Title: Protein abundance in human HEK293T whole-cell lysates (rows 1–240 of 4329)

Human HEK293T cells, an embryonic kidney-derived line, were grown in SILAC medium, and lysates of LYRM2 knockout cells were mixed with lysates of wild-type cells labelled with the other isotope form. LYRM2 is a small LYR-motif protein in mitochondria that binds the mitochondrial acyl carrier protein. Here the light and heavy signals are combined, so the ranking reflects the pooled protein content of both cell types.

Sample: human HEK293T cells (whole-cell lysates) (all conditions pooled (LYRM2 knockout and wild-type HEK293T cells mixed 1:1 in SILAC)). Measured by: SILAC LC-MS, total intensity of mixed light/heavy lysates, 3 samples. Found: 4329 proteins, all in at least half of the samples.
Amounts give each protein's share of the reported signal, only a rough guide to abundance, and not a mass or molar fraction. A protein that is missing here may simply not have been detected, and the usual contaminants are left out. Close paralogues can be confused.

{"gene": "ACTG1", "protein name": "Actin, cytoplasmic 2", "share (%)": 1.9}
{"gene": "TUBA1B/TUBA4A", "protein name": "Tubulin alpha-1B chain", "share (%)": 1.4}
{"gene": "H2BC26/H2BC21/H2BC3/…", "protein name": "Histone H2B type 3-B", "share (%)": 1.4}
{"gene": "HSPA1B/HSPA1A", "protein name": "Heat shock 70 kDa protein 1B", "share (%)": 1.2}
{"gene": "H2AC14/H2AC12/H2AJ/…", "protein name": "Histone H2A type 1-J", "share (%)": 1.1}
{"gene": "H4C1", "protein name": "Histone H4", "share (%)": 1}
{"gene": "HSPA8", "protein name": "Heat shock cognate 71 kDa protein", "share (%)": 1}
{"gene": "EEF2", "protein name": "Elongation factor 2", "share (%)": 0.96}
{"gene": "PPIA", "protein name": "Peptidyl-prolyl cis-trans isomerase A", "share (%)": 0.89}
{"gene": "HSP90AA1", "protein name": "Heat shock protein HSP 90-alpha", "share (%)": 0.88}
{"gene": "GAPDH", "protein name": "Glyceraldehyde-3-phosphate dehydrogenase", "share (%)": 0.87}
{"gene": "TUBB2B", "protein name": "Tubulin beta-2B chain", "share (%)": 0.83}
{"gene": "EEF1A1/EEF1A1P5", "protein name": "Elongation factor 1-alpha 1", "share (%)": 0.78}
{"gene": "ENO1", "protein name": "Alpha-enolase", "share (%)": 0.78}
{"gene": "HNRNPA2B1", "protein name": "Heterogeneous nuclear ribonucleoproteins A2/B1", "share (%)": 0.74}
{"gene": "PARP1", "protein name": "Poly [ADP-ribose] polymerase 1", "share (%)": 0.64}
{"gene": "CKB", "protein name": "Creatine kinase B-type", "share (%)": 0.62}
{"gene": "HSP90AB1", "protein name": "Heat shock protein HSP 90-beta", "share (%)": 0.61}
{"gene": "VIM", "protein name": "Vimentin", "share (%)": 0.61}
{"gene": "ACTA1/ACTC1/ACTG2/…", "protein name": "Actin, alpha skeletal muscle", "share (%)": 0.59}
{"gene": "NPM1", "protein name": "Nucleophosmin", "share (%)": 0.56}
{"gene": "TPI1", "protein name": "Triosephosphate isomerase", "share (%)": 0.55}
{"gene": "HNRNPU", "protein name": "Heterogeneous nuclear ribonucleoprotein U", "share (%)": 0.52}
{"gene": "PKM", "protein name": "Pyruvate kinase PKM", "share (%)": 0.51}
{"gene": "CSE1L", "protein name": "Exportin-2", "share (%)": 0.47}
{"gene": "NCL", "protein name": "Nucleolin", "share (%)": 0.47}
{"gene": "HSPD1", "protein name": "60 kDa heat shock protein, mitochondrial", "share (%)": 0.42}
{"gene": "EIF4A1", "protein name": "Eukaryotic initiation factor 4A-I", "share (%)": 0.4}
{"gene": "ALDOA", "protein name": "Fructose-bisphosphate aldolase A", "share (%)": 0.38}
{"gene": "PRDX1", "protein name": "Peroxiredoxin-1", "share (%)": 0.37}
{"gene": "LDHB", "protein name": "L-lactate dehydrogenase B chain", "share (%)": 0.36}
{"gene": "FASN", "protein name": "Fatty acid synthase", "share (%)": 0.36}
{"gene": "PRKDC", "protein name": "DNA-dependent protein kinase catalytic subunit", "share (%)": 0.35}
{"gene": "RPL4", "protein name": "Large ribosomal subunit protein uL4", "share (%)": 0.35}
{"gene": "ATP5F1B", "protein name": "ATP synthase F(1) complex subunit beta, mitochondrial", "share (%)": 0.35}
{"gene": "HNRNPA1/HNRNPA1L2", "protein name": "Heterogeneous nuclear ribonucleoprotein A1", "share (%)": 0.34}
{"gene": "LDHA", "protein name": "L-lactate dehydrogenase A chain", "share (%)": 0.34}
{"gene": "HNRNPM", "protein name": "Heterogeneous nuclear ribonucleoprotein M", "share (%)": 0.34}
{"gene": "SOD1", "protein name": "Superoxide dismutase [Cu-Zn]", "share (%)": 0.33}
{"gene": "TUBB4B", "protein name": "Tubulin beta-4B chain", "share (%)": 0.33}
{"gene": "HNRNPK", "protein name": "Heterogeneous nuclear ribonucleoprotein K", "share (%)": 0.33}
{"gene": "PGK1", "protein name": "Phosphoglycerate kinase 1", "share (%)": 0.33}
{"gene": "CCT3", "protein name": "T-complex protein 1 subunit gamma", "share (%)": 0.32}
{"gene": "HNRNPH1", "protein name": "Heterogeneous nuclear ribonucleoprotein H", "share (%)": 0.32}
{"gene": "DYNC1H1", "protein name": "Cytoplasmic dynein 1 heavy chain 1", "share (%)": 0.32}
{"gene": "CLTC", "protein name": "Clathrin heavy chain 1", "share (%)": 0.32}
{"gene": "HSP90B1", "protein name": "Endoplasmin", "share (%)": 0.31}
{"gene": "MYH9", "protein name": "Myosin-9", "share (%)": 0.31}
{"gene": "DDX5", "protein name": "Probable ATP-dependent RNA helicase DDX5", "share (%)": 0.3}
{"gene": "MIF", "protein name": "Macrophage migration inhibitory factor", "share (%)": 0.3}
{"gene": "EIF5A/EIF5AL1", "protein name": "Eukaryotic translation initiation factor 5A-1", "share (%)": 0.29}
{"gene": "HMGB1", "protein name": "High mobility group protein B1", "share (%)": 0.29}
{"gene": "FLNA", "protein name": "Filamin-A", "share (%)": 0.29}
{"gene": "NME2", "protein name": "Nucleoside diphosphate kinase B", "share (%)": 0.29}
{"gene": "HSPA5", "protein name": "Endoplasmic reticulum chaperone BiP", "share (%)": 0.28}
{"gene": "UBA1", "protein name": "Ubiquitin-like modifier-activating enzyme 1", "share (%)": 0.28}
{"gene": "SFPQ", "protein name": "Splicing factor, proline- and glutamine-rich", "share (%)": 0.27}
{"gene": "CCT5", "protein name": "T-complex protein 1 subunit epsilon", "share (%)": 0.27}
{"gene": "RACK1", "protein name": "Small ribosomal subunit protein RACK1", "share (%)": 0.26}
{"gene": "ILF3", "protein name": "Interleukin enhancer-binding factor 3", "share (%)": 0.26}
{"gene": "RPLP2", "protein name": "Large ribosomal subunit protein P2", "share (%)": 0.25}
{"gene": "CCT2", "protein name": "T-complex protein 1 subunit beta", "share (%)": 0.25}
{"gene": "SLC25A5", "protein name": "ADP/ATP translocase 2", "share (%)": 0.25}
{"gene": "YWHAE", "protein name": "14-3-3 protein epsilon", "share (%)": 0.25}
{"gene": "CANX", "protein name": "Calnexin", "share (%)": 0.25}
{"gene": "ACTN4", "protein name": "Alpha-actinin-4", "share (%)": 0.25}
{"gene": "H3C15", "protein name": "Histone H3.2", "share (%)": 0.24}
{"gene": "SERBP1", "protein name": "SERPINE1 mRNA-binding protein 1", "share (%)": 0.24}
{"gene": "GANAB", "protein name": "Neutral alpha-glucosidase AB", "share (%)": 0.24}
{"gene": "TUBB", "protein name": "Tubulin beta chain", "share (%)": 0.23}
{"gene": "DDX39B", "protein name": "Spliceosome RNA helicase DDX39B", "share (%)": 0.23}
{"gene": "RPS3A", "protein name": "Small ribosomal subunit protein eS1", "share (%)": 0.23}
{"gene": "EEF1G", "protein name": "Elongation factor 1-gamma", "share (%)": 0.23}
{"gene": "RANBP1", "protein name": "Ran-specific GTPase-activating protein", "share (%)": 0.22}
{"gene": "VCP", "protein name": "Transitional endoplasmic reticulum ATPase", "share (%)": 0.22}
{"gene": "EPRS1", "protein name": "Bifunctional glutamate/proline--tRNA ligase", "share (%)": 0.22}
{"gene": "HNRNPD", "protein name": "Heterogeneous nuclear ribonucleoprotein D0", "share (%)": 0.22}
{"gene": "SPTAN1", "protein name": "Spectrin alpha chain, non-erythrocytic 1", "share (%)": 0.22}
{"gene": "RPSA", "protein name": "Small ribosomal subunit protein uS2", "share (%)": 0.22}
{"gene": "PLS3", "protein name": "Plastin-3", "share (%)": 0.22}
{"gene": "SYNCRIP", "protein name": "Heterogeneous nuclear ribonucleoprotein Q", "share (%)": 0.22}
{"gene": "RPS4X", "protein name": "Small ribosomal subunit protein eS4, X isoform", "share (%)": 0.22}
{"gene": "DHX9", "protein name": "ATP-dependent RNA helicase A", "share (%)": 0.21}
{"gene": "RPL3", "protein name": "Large ribosomal subunit protein uL3", "share (%)": 0.21}
{"gene": "RPS12", "protein name": "Small ribosomal subunit protein eS12", "share (%)": 0.21}
{"gene": "MDH2", "protein name": "Malate dehydrogenase, mitochondrial", "share (%)": 0.21}
{"gene": "CALR", "protein name": "Calreticulin", "share (%)": 0.21}
{"gene": "PABPC1", "protein name": "Polyadenylate-binding protein 1", "share (%)": 0.21}
{"gene": "H2BC13/H2BC14/H2BC15/…", "protein name": "Histone H2B type 1-L", "share (%)": 0.2}
{"gene": "ATP5F1A", "protein name": "ATP synthase F(1) complex subunit alpha, mitochondrial", "share (%)": 0.2}
{"gene": "CCT8", "protein name": "T-complex protein 1 subunit theta", "share (%)": 0.2}
{"gene": "CCT6A", "protein name": "T-complex protein 1 subunit zeta", "share (%)": 0.2}
{"gene": "STIP1", "protein name": "Stress-induced-phosphoprotein 1", "share (%)": 0.2}
{"gene": "CALM3/CALM2/CALM1", "protein name": "Calmodulin-3", "share (%)": 0.2}
{"gene": "PRDX6", "protein name": "Peroxiredoxin-6", "share (%)": 0.2}
{"gene": "HSPA9", "protein name": "Stress-70 protein, mitochondrial", "share (%)": 0.2}
{"gene": "HNRNPC", "protein name": "Heterogeneous nuclear ribonucleoproteins C1/C2", "share (%)": 0.2}
{"gene": "TXN", "protein name": "Thioredoxin", "share (%)": 0.2}
{"gene": "HNRNPA3", "protein name": "Heterogeneous nuclear ribonucleoprotein A3", "share (%)": 0.19}
{"gene": "TCP1", "protein name": "T-complex protein 1 subunit alpha", "share (%)": 0.19}
{"gene": "IMPDH2", "protein name": "Inosine-5'-monophosphate dehydrogenase 2", "share (%)": 0.19}
{"gene": "PGAM1", "protein name": "Phosphoglycerate mutase 1", "share (%)": 0.19}
{"gene": "RPL10A", "protein name": "Large ribosomal subunit protein uL1", "share (%)": 0.19}
{"gene": "P4HB", "protein name": "Protein disulfide-isomerase", "share (%)": 0.19}
{"gene": "XRCC6", "protein name": "X-ray repair cross-complementing protein 6", "share (%)": 0.18}
{"gene": "NONO", "protein name": "Non-POU domain-containing octamer-binding protein", "share (%)": 0.18}
{"gene": "MATR3", "protein name": "Matrin-3", "share (%)": 0.18}
{"gene": "NAP1L1", "protein name": "Nucleosome assembly protein 1-like 1", "share (%)": 0.18}
{"gene": "RPS9", "protein name": "Small ribosomal subunit protein uS4", "share (%)": 0.17}
{"gene": "GSTP1", "protein name": "Glutathione S-transferase P", "share (%)": 0.17}
{"gene": "CCT7", "protein name": "T-complex protein 1 subunit eta", "share (%)": 0.17}
{"gene": "GPI", "protein name": "Glucose-6-phosphate isomerase", "share (%)": 0.17}
{"gene": "RAN", "protein name": "GTP-binding nuclear protein Ran", "share (%)": 0.17}
{"gene": "PPA1", "protein name": "Inorganic pyrophosphatase", "share (%)": 0.16}
{"gene": "CCT4", "protein name": "T-complex protein 1 subunit delta", "share (%)": 0.16}
{"gene": "MTHFD1", "protein name": "C-1-tetrahydrofolate synthase, cytoplasmic", "share (%)": 0.16}
{"gene": "PHGDH", "protein name": "D-3-phosphoglycerate dehydrogenase", "share (%)": 0.16}
{"gene": "YARS1", "protein name": "Tyrosine--tRNA ligase, cytoplasmic", "share (%)": 0.16}
{"gene": "HSPA4", "protein name": "Heat shock 70 kDa protein 4", "share (%)": 0.16}
{"gene": "TUBB8", "protein name": "Tubulin beta-8 chain", "share (%)": 0.16}
{"gene": "KHSRP", "protein name": "Far upstream element-binding protein 2", "share (%)": 0.16}
{"gene": "RPS3", "protein name": "Small ribosomal subunit protein uS3", "share (%)": 0.16}
{"gene": "HSPE1", "protein name": "10 kDa heat shock protein, mitochondrial", "share (%)": 0.15}
{"gene": "ACLY", "protein name": "ATP-citrate synthase", "share (%)": 0.15}
{"gene": "RPL6", "protein name": "Large ribosomal subunit protein eL6", "share (%)": 0.15}
{"gene": "RPS27A", "protein name": "Ubiquitin-ribosomal protein eS31 fusion protein", "share (%)": 0.15}
{"gene": "PTBP1", "protein name": "Polypyrimidine tract-binding protein 1", "share (%)": 0.15}
{"gene": "SPTBN1", "protein name": "Spectrin beta chain, non-erythrocytic 1", "share (%)": 0.15}
{"gene": "C1QBP", "protein name": "Complement component 1 Q subcomponent-binding protein, mitochondrial", "share (%)": 0.15}
{"gene": "GLO1", "protein name": "Lactoylglutathione lyase", "share (%)": 0.15}
{"gene": "CA2", "protein name": "Carbonic anhydrase 2", "share (%)": 0.15}
{"gene": "LMNB1", "protein name": "Lamin-B1", "share (%)": 0.15}
{"gene": "RBBP7", "protein name": "Histone-binding protein RBBP7", "share (%)": 0.15}
{"gene": "FLNB", "protein name": "Filamin-B", "share (%)": 0.14}
{"gene": "PFN1", "protein name": "Profilin-1", "share (%)": 0.14}
{"gene": "IARS1", "protein name": "Isoleucine--tRNA ligase, cytoplasmic", "share (%)": 0.14}
{"gene": "RPL5", "protein name": "Large ribosomal subunit protein uL18", "share (%)": 0.14}
{"gene": "DDX17", "protein name": "Probable ATP-dependent RNA helicase DDX17", "share (%)": 0.14}
{"gene": "NUP205", "protein name": "Nuclear pore complex protein Nup205", "share (%)": 0.14}
{"gene": "IPO5", "protein name": "Importin-5", "share (%)": 0.14}
{"gene": "PDIA3", "protein name": "Protein disulfide-isomerase A3", "share (%)": 0.14}
{"gene": "PCNA", "protein name": "Proliferating cell nuclear antigen", "share (%)": 0.14}
{"gene": "TRIM28", "protein name": "Transcription intermediary factor 1-beta", "share (%)": 0.14}
{"gene": "KPNB1", "protein name": "Importin subunit beta-1", "share (%)": 0.14}
{"gene": "PPP2R1A", "protein name": "Serine/threonine-protein phosphatase 2A 65 kDa regulatory subunit A alpha isoform", "share (%)": 0.14}
{"gene": "VDAC1", "protein name": "Non-selective voltage-gated ion channel VDAC1", "share (%)": 0.13}
{"gene": "EIF3A", "protein name": "Eukaryotic translation initiation factor 3 subunit A", "share (%)": 0.13}
{"gene": "PPIB", "protein name": "Peptidyl-prolyl cis-trans isomerase B", "share (%)": 0.13}
{"gene": "RPS8", "protein name": "Small ribosomal subunit protein eS8", "share (%)": 0.13}
{"gene": "TKT", "protein name": "Transketolase", "share (%)": 0.13}
{"gene": "PRPF8", "protein name": "Pre-mRNA-processing-splicing factor 8", "share (%)": 0.13}
{"gene": "SNRNP200", "protein name": "U5 small nuclear ribonucleoprotein 200 kDa helicase", "share (%)": 0.13}
{"gene": "HNRNPL", "protein name": "Heterogeneous nuclear ribonucleoprotein L", "share (%)": 0.13}
{"gene": "PTGES3", "protein name": "Prostaglandin E synthase 3", "share (%)": 0.13}
{"gene": "RPL7", "protein name": "Large ribosomal subunit protein uL30", "share (%)": 0.13}
{"gene": "EZR", "protein name": "Ezrin", "share (%)": 0.13}
{"gene": "DDX3X/DDX3Y", "protein name": "ATP-dependent RNA helicase DDX3X", "share (%)": 0.13}
{"gene": "CFL1", "protein name": "Cofilin-1", "share (%)": 0.13}
{"gene": "EEF1B2", "protein name": "Elongation factor 1-beta", "share (%)": 0.13}
{"gene": "PA2G4", "protein name": "Proliferation-associated protein 2G4", "share (%)": 0.13}
{"gene": "TAGLN2", "protein name": "Transgelin-2", "share (%)": 0.12}
{"gene": "SHMT2", "protein name": "Serine hydroxymethyltransferase, mitochondrial", "share (%)": 0.12}
{"gene": "TLN1", "protein name": "Talin-1", "share (%)": 0.12}
{"gene": "AHCY", "protein name": "Adenosylhomocysteinase", "share (%)": 0.12}
{"gene": "PDIA6", "protein name": "Protein disulfide-isomerase A6", "share (%)": 0.12}
{"gene": "HINT1", "protein name": "Adenosine 5'-monophosphoramidase HINT1", "share (%)": 0.12}
{"gene": "PYGL", "protein name": "Glycogen phosphorylase, liver form", "share (%)": 0.12}
{"gene": "PEBP1", "protein name": "Phosphatidylethanolamine-binding protein 1", "share (%)": 0.12}
{"gene": "PRDX2", "protein name": "Peroxiredoxin-2", "share (%)": 0.12}
{"gene": "ST13/ST13P5/ST13P4", "protein name": "Hsc70-interacting protein", "share (%)": 0.12}
{"gene": "EEF1D", "protein name": "Elongation factor 1-delta", "share (%)": 0.12}
{"gene": "SF3B1", "protein name": "Splicing factor 3B subunit 1", "share (%)": 0.12}
{"gene": "RPS16", "protein name": "Small ribosomal subunit protein uS9", "share (%)": 0.12}
{"gene": "MYH10", "protein name": "Myosin-10", "share (%)": 0.12}
{"gene": "EFTUD2", "protein name": "116 kDa U5 small nuclear ribonucleoprotein component", "share (%)": 0.12}
{"gene": "RPS2", "protein name": "Small ribosomal subunit protein uS5", "share (%)": 0.11}
{"gene": "DDX21", "protein name": "Nucleolar RNA helicase 2", "share (%)": 0.11}
{"gene": "UCHL1", "protein name": "Ubiquitin carboxyl-terminal hydrolase isozyme L1", "share (%)": 0.11}
{"gene": "TUFM", "protein name": "Elongation factor Tu, mitochondrial", "share (%)": 0.11}
{"gene": "RBBP4", "protein name": "Histone-binding protein RBBP4", "share (%)": 0.11}
{"gene": "TBCA", "protein name": "Tubulin-specific chaperone A", "share (%)": 0.11}
{"gene": "LRPPRC", "protein name": "Leucine-rich PPR motif-containing protein, mitochondrial", "share (%)": 0.11}
{"gene": "XRCC5", "protein name": "X-ray repair cross-complementing protein 5", "share (%)": 0.11}
{"gene": "EIF4G1", "protein name": "Eukaryotic translation initiation factor 4 gamma 1", "share (%)": 0.11}
{"gene": "FKBP3", "protein name": "Peptidyl-prolyl cis-trans isomerase FKBP3", "share (%)": 0.11}
{"gene": "PSAT1", "protein name": "Phosphoserine aminotransferase", "share (%)": 0.11}
{"gene": "ILF2", "protein name": "Interleukin enhancer-binding factor 2", "share (%)": 0.11}
{"gene": "ATIC", "protein name": "Bifunctional purine biosynthesis protein ATIC", "share (%)": 0.11}
{"gene": "RPL13", "protein name": "Large ribosomal subunit protein eL13", "share (%)": 0.11}
{"gene": "H1-2/H1-4/H1-3", "protein name": "Histone H1.2", "share (%)": 0.11}
{"gene": "ASNS", "protein name": "Asparagine synthetase [glutamine-hydrolyzing]", "share (%)": 0.11}
{"gene": "PCBP2", "protein name": "Poly(rC)-binding protein 2", "share (%)": 0.11}
{"gene": "SET", "protein name": "Protein SET", "share (%)": 0.11}
{"gene": "ALYREF", "protein name": "THO complex subunit 4", "share (%)": 0.11}
{"gene": "RPL15", "protein name": "Large ribosomal subunit protein eL15", "share (%)": 0.1}
{"gene": "PRDX3", "protein name": "Thioredoxin-dependent peroxide reductase, mitochondrial", "share (%)": 0.1}
{"gene": "GOT2", "protein name": "Aspartate aminotransferase, mitochondrial", "share (%)": 0.1}
{"gene": "RPS13", "protein name": "Small ribosomal subunit protein uS15", "share (%)": 0.1}
{"gene": "G3BP1", "protein name": "Ras GTPase-activating protein-binding protein 1", "share (%)": 0.1}
{"gene": "CAD", "protein name": "Multifunctional protein CAD", "share (%)": 0.1}
{"gene": "XPO1", "protein name": "Exportin-1", "share (%)": 0.1}
{"gene": "RPL10", "protein name": "Large ribosomal subunit protein uL16", "share (%)": 0.1}
{"gene": "CS", "protein name": "Citrate synthase, mitochondrial", "share (%)": 0.1}
{"gene": "GDI2", "protein name": "Rab GDP dissociation inhibitor beta", "share (%)": 0.1}
{"gene": "RPLP1", "protein name": "Large ribosomal subunit protein P1", "share (%)": 0.099}
{"gene": "YWHAZ", "protein name": "14-3-3 protein zeta/delta", "share (%)": 0.099}
{"gene": "HSPH1", "protein name": "Heat shock protein 105 kDa", "share (%)": 0.098}
{"gene": "TRIM4", "protein name": "E3 ubiquitin-protein ligase TRIM4", "share (%)": 0.098}
{"gene": "RPS17", "protein name": "Small ribosomal subunit protein eS17", "share (%)": 0.097}
{"gene": "MCM4", "protein name": "DNA replication licensing factor MCM4", "share (%)": 0.097}
{"gene": "ATP1A1", "protein name": "Sodium/potassium-transporting ATPase subunit alpha-1", "share (%)": 0.096}
{"gene": "PAICS", "protein name": "Bifunctional phosphoribosylaminoimidazole carboxylase/phosphoribosylaminoimidazole succinocarboxamide synthetase", "share (%)": 0.096}
{"gene": "SND1", "protein name": "Staphylococcal nuclease domain-containing protein 1", "share (%)": 0.095}
{"gene": "RPL24", "protein name": "Large ribosomal subunit protein eL24", "share (%)": 0.095}
{"gene": "PRKCSH", "protein name": "Glucosidase 2 subunit beta", "share (%)": 0.095}
{"gene": "IGF2BP1", "protein name": "Insulin-like growth factor 2 mRNA-binding protein 1", "share (%)": 0.094}
{"gene": "PGD", "protein name": "6-phosphogluconate dehydrogenase, decarboxylating", "share (%)": 0.094}
{"gene": "CKMT1A", "protein name": "Creatine kinase U-type, mitochondrial", "share (%)": 0.094}
{"gene": "RCC1", "protein name": "Regulator of chromosome condensation", "share (%)": 0.094}
{"gene": "PHB2", "protein name": "Prohibitin-2", "share (%)": 0.094}
{"gene": "AK2", "protein name": "Adenylate kinase 2, mitochondrial", "share (%)": 0.094}
{"gene": "MACROH2A1", "protein name": "Core histone macro-H2A.1", "share (%)": 0.094}
{"gene": "ANXA5", "protein name": "Annexin A5", "share (%)": 0.094}
{"gene": "HNRNPDL", "protein name": "Heterogeneous nuclear ribonucleoprotein D-like", "share (%)": 0.093}
{"gene": "PFAS", "protein name": "Phosphoribosylformylglycinamidine synthase", "share (%)": 0.092}
{"gene": "KHDRBS1", "protein name": "KH domain-containing, RNA-binding, signal transduction-associated protein 1", "share (%)": 0.092}
{"gene": "RPL23", "protein name": "Large ribosomal subunit protein uL14", "share (%)": 0.091}
{"gene": "FKBP4", "protein name": "Peptidyl-prolyl cis-trans isomerase FKBP4", "share (%)": 0.091}
{"gene": "CAND1", "protein name": "Cullin-associated NEDD8-dissociated protein 1", "share (%)": 0.091}
{"gene": "DARS1", "protein name": "Aspartate--tRNA ligase, cytoplasmic", "share (%)": 0.091}
{"gene": "PCBP1", "protein name": "Poly(rC)-binding protein 1", "share (%)": 0.09}
{"gene": "RPS25", "protein name": "Small ribosomal subunit protein eS25", "share (%)": 0.09}
{"gene": "RPL17", "protein name": "Large ribosomal subunit protein uL22", "share (%)": 0.09}
{"gene": "PRDX4", "protein name": "Peroxiredoxin-4", "share (%)": 0.09}
{"gene": "RPL7A", "protein name": "Large ribosomal subunit protein eL8", "share (%)": 0.089}
{"gene": "PHB1", "protein name": "Prohibitin 1", "share (%)": 0.089}
{"gene": "RPL18", "protein name": "Large ribosomal subunit protein eL18", "share (%)": 0.089}
{"gene": "GART", "protein name": "Trifunctional purine biosynthetic protein adenosine-3", "share (%)": 0.089}
{"gene": "ANXA2/ANXA2P2", "protein name": "Annexin A2", "share (%)": 0.088}
{"gene": "VCL", "protein name": "Vinculin", "share (%)": 0.088}

The top of the list is dominated by cytoskeletal proteins, histones, chaperones, translation factors and glycolytic enzymes, as expected for a whole-cell lysate of a fast-growing cultured line. Creatine kinase B ranks high, in line with the neuronal-like expression profile known for HEK293 cells.